PIN4 – Peptidyl-prolyl cis-trans isomerase, Sus scrofa

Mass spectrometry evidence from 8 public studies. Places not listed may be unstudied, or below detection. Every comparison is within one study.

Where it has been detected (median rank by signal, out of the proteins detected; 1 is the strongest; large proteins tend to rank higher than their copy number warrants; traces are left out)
- liver — no. 2300 of 5600 (1 study)
- pancreas — no. 2600 of 6500 (2 studies, 1900 to 3200)
- pancreatic ductal organoids — no. 3500 of 8300 (1 study)
- left ventricle — no. 3000 of 5000 (1 study)
- lung — no. 3100 of 4600 (1 study)
- lung — no. 3700 of 6100 (1 study)
- right ventricle — no. 3400 of 5000 (1 study)
- left atrium — no. 3600 of 5200 (1 study)

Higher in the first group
- longissimus dorsi muscle of large-body Lijiang pigs | 6 months vs 0 months old, large-body Lijiang pigs | 2.4× (n=3)
- longissimus dorsi muscle of small-body Lijiang pigs | 6 months vs 0 months old, small-body Lijiang pigs | 4.3× (n=3)